**ABHD16A Phosphatidylserine lipase ABHD16A, Homo sapiens [O95870] (entries 1 to 214 of 643)**

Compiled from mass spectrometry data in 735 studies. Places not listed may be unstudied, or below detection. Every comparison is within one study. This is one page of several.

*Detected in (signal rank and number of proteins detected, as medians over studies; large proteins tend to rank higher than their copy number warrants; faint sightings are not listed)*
  platelets — rank 420 of 3100 (7 studies, 360 to 530)
  olfactory neuroepithelial cells — rank 410 of 2900 (1 study)
  blood platelets — rank 450 of 2600 (4 studies, 340 to 560)
  sperm — rank 850 of 4000 (7 studies, 480 to 1400)
  medulloblastoma tumor — rank 1200 of 8300 (1 study)
  blood — rank 810 of 3400 (1 study)
  urinary bladder — rank 940 of 4600 (1 study)
  red blood cells — rank 330 of 550 (1 study)
  2-cell embryo — rank 1100 of 6100 (1 study)
  testis — rank 1100 of 5700 (1 study)
  perirhinal cortex — rank 1100 of 4900 (1 study)
  craniopharyngioma — rank 950 of 3600 (1 study)
  iPSC-derived neural cells — rank 1500 of 8300 (1 study)
  head and neck squamous cell carcinoma tumor — rank 1500 of 9200 (1 study)
  occipital artery — rank 1100 of 4200 (1 study)
  medulloblastoma — rank 1500 of 7700 (2 studies, 1200 to 1800)
  temporal cortex — rank 1200 of 4800 (2 studies, 920 to 1500)
  pancreatic islets — rank 1300 of 5800 (2 studies, 960 to 1700)
  heart left ventricle — rank 1500 of 6800 (2 studies, 1400 to 1500)
  pancreatic neuroendocrine neoplasm — rank 1500 of 7000 (1 study)
  CA1 region of hippocampus — rank 1400 of 5300 (1 study)
  colon mucosa — rank 1200 of 4100 (2 studies, 140 to 2300)
  entorhinal cortex — rank 1300 of 4800 (1 study)
  AML blasts — rank 1500 of 5800 (2 studies, 1100 to 1900)
  cortical plate — rank 1000 of 2600 (1 study)
  lung — rank 1900 of 8800 (3 studies, 1900 to 3600)
  Hs 578T cells — rank 1600 of 5800 (1 study)
  skin tumor — rank 1700 of 6500 (1 study)
  prefrontal cortex — rank 1900 of 8500 (1 study)
  differentiated neural progenitor cells — rank 1600 of 5900 (1 study)
  induced hepatocytes — rank 1600 of 5900 (1 study)
  jejunal enterocytes — rank 1700 of 6200 (1 study)
  intestinal organoid monolayers (Homo sapiens with microbial community) — rank 1700 of 6300 (1 study)
  liver spheroids — rank 1700 of 5900 (1 study)
  monocytes — rank 1200 of 2800 (1 study)
  induced neurons — rank 1800 of 6700 (4 studies, 1100 to 2200)
  skin mast cells — rank 1200 of 2900 (1 study)
  subcutaneous adipose tissue — rank 1400 of 3900 (1 study)
  Calu-3 cells — rank 1900 of 7400 (2 studies, 1600 to 2200)
  primary hepatocytes — rank 1600 of 5400 (2 studies, 1500 to 1700)
  pheochromocytoma cells — rank 1300 of 3600 (1 study)
  proximal tubular epithelial cells — rank 1800 of 6400 (1 study)
  3D bone model — rank 1300 of 3300 (1 study)
  macrophages — rank 1300 of 3600 (2 studies, 740 to 1900)
  Burkitt lymphoma tumor — rank 1600 of 4900 (1 study)
  THP-1 macrophages — rank 1600 of 4900 (7 studies, 1000 to 4500)
  midbrain organoids — rank 1800 of 6300 (1 study)
  LS180 cells — rank 2400 of 11000 (1 study)
  intermediate monocytes — rank 1500 of 4100 (1 study)
  dentate gyrus — rank 1600 of 4900 (1 study)
  intervertebral disc (Homo sapiens with Mycobacterium tuberculosis) — rank 860 of 1400 (1 study)
  thrombus — rank 800 of 1200 (1 study)
  valve interstitial cells — rank 2000 of 7600 (1 study)
  iPSC-derived astrocytes — rank 1900 of 6800 (4 studies, 1300 to 2400)
  monocyte-derived macrophages — rank 1800 of 5700 (7 studies, 590 to 2700)
  kidney tubulointerstitium — rank 1900 of 6800 (1 study)
  jejunal enteroids — rank 1900 of 6700 (1 study)
  EBC-1 cells — rank 2000 of 7100 (1 study)
  NCI-H660 cells — rank 2300 of 9500 (1 study)
  interventricular septum — rank 1700 of 5400 (1 study)
  monocytes (Homo sapiens with Zika virus) — rank 1300 of 2800 (1 study)
  cortical organoids — rank 1700 of 4900 (4 studies, 1600 to 1700)
  intervertebral disc — rank 890 of 1400 (1 study)
  enteroids — rank 1900 of 6300 (1 study)
  substantia nigra — rank 1700 of 5000 (2 studies, 1500 to 1900)
  esophagus — rank 1800 of 5900 (2 studies, 1300 to 2400)
  iPSC-derived neurons — rank 2000 of 6900 (5 studies, 960 to 3200)
  Mast97 cells — rank 2200 of 8700 (1 study)
  MAST109 cells — rank 2200 of 8700 (1 study)
  breast tumor — rank 1600 of 4600 (5 studies, 1400 to 2500)
  cultured cancer cells — rank 2200 of 8300 (1 study)
  brain organoids (Homo sapiens with Oropouche virus) — rank 1800 of 5200 (1 study)
  thoracic aorta — rank 2000 of 6800 (1 study)
  cerebral cortex — rank 1800 of 5500 (5 studies, 1500 to 2500)
  KCNR cells — rank 2300 of 8700 (1 study)
  N/TERT-1 keratinocytes — rank 2000 of 6900 (1 study)
  cerebellum — rank 1500 of 3700 (5 studies, 1300 to 2200)
  iPSC-derived macrophages — rank 1600 of 4500 (4 studies, 1200 to 2100)
  MCF7-TR cells — rank 1400 of 3100 (1 study)
  hepatic stellate cells — rank 2000 of 6400 (1 study)
  iPSC-derived neuronal cells — rank 2200 of 7600 (1 study)
  bile duct — rank 1700 of 4600 (1 study)
  iPSC-derived midbrain dopaminergic neurons — rank 2100 of 6800 (2 studies, 1600 to 2500)
  pancreatic β-like cell spheroids — rank 1200 of 2400 (1 study)
  RMG-1 cells — rank 1300 of 2500 (1 study)
  MKN45 cells — rank 1200 of 2400 (1 study)
  mature monocyte-derived dendritic cells — rank 1600 of 3800 (1 study)
  iPSC-derived cortical neurons — rank 1900 of 5500 (2 studies, 1200 to 2500)
  kidney tubular epithelial cells — rank 2400 of 9200 (1 study)
  fibroblasts (Homo sapiens with Human betaherpesvirus 5) — rank 2100 of 6900 (1 study)
  temporal artery — rank 1700 of 4200 (1 study)
  ovarian carcinoma — rank 1700 of 4400 (1 study)
  jejunal mucosa — rank 2100 of 6400 (1 study)
  frontal cortex — rank 1700 of 4100 (3 studies, 960 to 3900)
  Calu-3 cells (Homo sapiens with Severe acute respiratory syndrome coronavirus 2) — rank 2200 of 7400 (3 studies, 1700 to 2400)
  double-positive cells — rank 2000 of 5800 (1 study)
  ovarian tumor — rank 2200 of 7300 (3 studies, 2100 to 2300)
  type 1 skeletal muscle fibers — rank 1100 of 1900 (1 study)
  liver — rank 1800 of 4900 (15 studies, middle half 1700 to 2200)
  mature monocyte-derived dendritic cells (Homo sapiens with human herpesvirus 2) — rank 1600 of 3800 (1 study)
  oocytes — rank 1100 of 1900 (1 study)
  lung adenocarcinoma cells — rank 2200 of 7100 (2 studies, 1400 to 3000)
  pancreatic stroma — rank 1900 of 5300 (1 study)
  liver sinusoidal endothelial cells — rank 2200 of 6800 (1 study)
  peripheral blood mononuclear cells — rank 2100 of 6100 (4 studies, 920 to 2600)
  peripheral blood leukocytes — rank 1700 of 4100 (1 study)
  pancreas — rank 2100 of 6200 (3 studies, 1400 to 2300)
  pancreatic cancer cells — rank 2100 of 5900 (2 studies, 960 to 3200)
  adipose tissue mast cells — rank 1500 of 3000 (1 study)
  bladder cancer cell lines — rank 1900 of 4900 (1 study)
  neurons — rank 2000 of 5800 (1 study)
  SW1463 cells — rank 2500 of 8600 (1 study)
  ReN-derived astrocytes — rank 1300 of 2300 (1 study)
  mature monocyte-derived dendritic cells (Homo sapiens with human herpesvirus 1) — rank 1700 of 3800 (1 study)
  hepatocytes — rank 1700 of 3800 (6 studies, 1100 to 2300)
  iPSC-derived dopaminergic neurons — rank 2500 of 8800 (1 study)
  cultured adipocytes — rank 2100 of 6000 (1 study)
  iPSC-derived microglia — rank 2200 of 6700 (2 studies, 2100 to 2400)
  NUGC-4 cells — rank 1300 of 2300 (1 study)
  telencephalic organoids — rank 2100 of 5900 (1 study)
  monocyte-derived mature dendritic cells — rank 1700 of 3900 (1 study)
  Purkinje cells — rank 1600 of 3400 (1 study)
  LGG275 astrocytoma cells — rank 2000 of 5300 (1 study)
  K029A cells — rank 2200 of 6600 (1 study)
  SW1990 cells — rank 2300 of 7000 (1 study)
  heart — rank 1800 of 4300 (2 studies, 1700 to 2000)
  OCI-Ly1 cells — rank 2500 of 7900 (1 study)
  exocrine pancreas — rank 2300 of 6700 (1 study)
  MCF7 and T47D cells — rank 2400 of 7400 (1 study)
  D283 Med cells — rank 2700 of 9600 (1 study)
  T47D cells — rank 2100 of 5700 (4 studies, 2100 to 3800)
  IMR-32 cells — rank 1600 of 3200 (1 study)
  monocyte-derived mature dendritic cells (Homo sapiens with Human alphaherpesvirus 2) — rank 1800 of 3900 (1 study)
  ovarian clear cell carcinoma cells — rank 2200 of 6100 (1 study)
  glioblastoma stem cells — rank 1400 of 2500 (1 study)
  monocyte-derived mature dendritic cells (Homo sapiens with Human alphaherpesvirus 1) — rank 1800 of 3900 (1 study)
  hippocampus — rank 1800 of 4200 (3 studies, 1400 to 2700)
  germinal vesicle oocytes — rank 2200 of 6000 (1 study)
  premotor cortex — rank 1700 of 3700 (1 study)
  THP-1 cells (Homo sapiens with Mycobacterium marinum) — rank 1600 of 3100 (1 study)
  skeletal muscle — rank 1800 of 3700 (6 studies, 950 to 2000)
  placenta barrier model — rank 2400 of 7000 (1 study)
  left atrial appendage — rank 1400 of 2200 (1 study)
  pleura — rank 2200 of 5500 (1 study)
  astrocytes — rank 2200 of 5600 (1 study)
  patient-derived tumoroids — rank 2400 of 6600 (1 study)
  LNCaP cells — rank 2300 of 6300 (4 studies, 1400 to 4400)
  TT cells — rank 2600 of 8100 (1 study)
  iPSC-derived endothelial cells — rank 2400 of 6700 (1 study)
  cerebral organoids — rank 2400 of 6800 (5 studies, 1700 to 3300)
  astrocytes (Homo sapiens with Severe acute respiratory syndrome coronavirus 2) — rank 2200 of 5600 (1 study)
  GSC456 glioblastoma stem cells — rank 2500 of 7000 (1 study)
  MFM223 and MDA-MB-231 cells — rank 2500 of 6900 (1 study)
  MDA-MB-468 cells — rank 2300 of 6200 (4 studies, 1700 to 3700)
  NB1 cells — rank 2700 of 8300 (2 studies, 1600 to 3800)
  white matter — rank 2100 of 5200 (2 studies, 2100 to 2200)
  JJN-3 cells — rank 2700 of 8400 (1 study)
  BT-20 cells — rank 2300 of 6000 (2 studies)
  dermal microvascular endothelial cells — rank 2400 of 6700 (2 studies, 1800 to 3000)
  MEL202 R625G-DEG cells — rank 2600 of 7900 (1 study)
  acute myeloid leukemia cells — rank 2000 of 4300 (1 study)
  OV231 cells — rank 2500 of 7200 (1 study)
  brain — rank 2100 of 4900 (4 studies, 1100 to 2400)
  colorectal adenoma — rank 2200 of 5200 (2 studies, 2100 to 2300)
  organotypic epidermis — rank 2500 of 6700 (1 study)
  MDA-MB-231 cells — rank 2300 of 5700 (19 studies, middle half 1900 to 3000)
  leukemic stem/progenitor cells — rank 2700 of 7800 (1 study)
  placental villi (Homo sapiens with Zika virus) — rank 1700 of 3200 (1 study)
  myocardium — rank 2300 of 6000 (1 study)
  astrocytes (Homo sapiens with Human immunodeficiency virus 1 with Severe acute respiratory syndrome coronavirus 2) — rank 2300 of 5600 (1 study)
  Huh7 cells (Homo sapiens with Severe acute respiratory syndrome coronavirus 2) — rank 2600 of 7600 (1 study)
  HFFF2 cells (Homo sapiens with Human betaherpesvirus 5) — rank 2500 of 6800 (1 study)
  placental villi — rank 1700 of 3200 (1 study)
  LP-1 cells — rank 2700 of 8100 (1 study)
  intestine — rank 1500 of 2600 (1 study)
  H460 cells — rank 2500 of 6500 (1 study)
  HFF-1 cells (Homo sapiens with Human betaherpesvirus 5) — rank 2200 of 5100 (1 study)
  lung tumor — rank 2500 of 6600 (3 studies, 1200 to 4000)
  WaGa cells (Homo sapiens with Merkel cell polyomavirus) — rank 2000 of 4200 (1 study)
  hippocampal graft (Homo sapiens with Mus musculus) — rank 2700 of 7600 (1 study)
  HLE-B3 cells — rank 2100 of 4600 (1 study)
  blood outgrowth endothelial cells — rank 2800 of 8300 (1 study)
  nasal epithelium ALI culture — rank 2000 of 4300 (1 study)
  AGS cells — rank 2200 of 5300 (3 studies, 2100 to 4200)
  glioblastoma primary cells — rank 1700 of 3200 (1 study)
  nasal epithelium ALI culture (Homo sapiens with Severe acute respiratory syndrome coronavirus 2) — rank 2000 of 4300 (1 study)
  MEG-01 cells — rank 2600 of 7300 (2 studies, 2000 to 3200)
  adrenal gland — rank 2500 of 6300 (3 studies, 2300 to 2900)
  kidney — rank 2000 of 4200 (4 studies, 1600 to 2500)
  iPSC-derived cardiomyocytes — rank 2500 of 6300 (4 studies, 2000 to 2900)
  MCF-7 cells — rank 2500 of 6400 (19 studies, middle half 2200 to 2900)
  iPSC-derived midbrain progenitor cells — rank 2600 of 6700 (1 study)
  colon goblet cells — rank 2600 of 6800 (1 study)
  SaOS-2 cells — rank 2700 of 7000 (1 study)
  SK-MEL-28 cells — rank 3300 of 11000 (1 study)
  left ventricle — rank 2300 of 5000 (5 studies, 1600 to 2800)
  prostate cancer cells — rank 3100 of 9600 (1 study)
  peripheral blood leukemia cells — rank 2400 of 5600 (3 studies, 2000 to 2500)
  HFFF-TERT fibroblasts (Homo sapiens with Human betaherpesvirus 5) — rank 2800 of 7800 (1 study)
  CD4+ T cells — rank 2800 of 7700 (2 studies, 1900 to 3700)
  microglia — rank 2700 of 7200 (1 study)
  CD34+ bone marrow cells — rank 2100 of 4100 (1 study)
  PeTa cells — rank 2000 of 3700 (1 study)
  neural stem cells — rank 3000 of 8400 (2 studies, 1700 to 4200)
  differentiated neurons — rank 1800 of 3200 (1 study)
  granulosa cells — rank 2200 of 4600 (3 studies, 2100 to 2400)
  22Rv1 cells — rank 2400 of 5600 (6 studies, 1600 to 3500)
  exocrine pancreas parenchyma — rank 1600 of 2500 (1 study)
  pelvis — rank 2400 of 5400 (1 study)
  THP-1 cells — rank 2300 of 5100 (15 studies, middle half 1700 to 2700)
  hepatocyte spheroids — rank 1900 of 3400 (2 studies, 1600 to 2100)
  neural progenitor cells — rank 2800 of 7300 (3 studies, 2200 to 3200)
  neuroepithelial stem cells — rank 1900 of 3200 (1 study)
  colon — rank 2200 of 4400 (4 studies, 1400 to 3200)